Title: LOC107901684 (Plasma membrane ATPase), Gossypium hirsutum

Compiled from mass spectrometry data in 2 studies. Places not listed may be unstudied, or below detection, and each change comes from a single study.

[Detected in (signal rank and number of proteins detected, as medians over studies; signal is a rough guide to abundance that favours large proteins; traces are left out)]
mature pollen; #100 of 4400 (1 study)
pollen; #250 of 810 (1 study)
pollen, binucleate microspore stage; #890 of 4500 (1 study)
pollen, uninucleate microspore stage; #2400 of 4400 (1 study)
pollen, tetrad stage; #2600 of 4400 (1 study)